Plasmodium falciparum PF3D7_1239900 (Vacuolar protein sorting-associated protein 16, putative) [Q8I524]

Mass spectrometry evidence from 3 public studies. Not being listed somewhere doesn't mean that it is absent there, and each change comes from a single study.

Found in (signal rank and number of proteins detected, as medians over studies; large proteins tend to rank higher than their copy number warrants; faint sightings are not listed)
• gametocytes — #1400 of 4300 (1 study)
• cultured cells — #1900 of 3800 (2 studies, 1800 to 2100)
• asexual blood stage (Plasmodium falciparum with Homo sapiens) — #3200 of 5900 (1 study)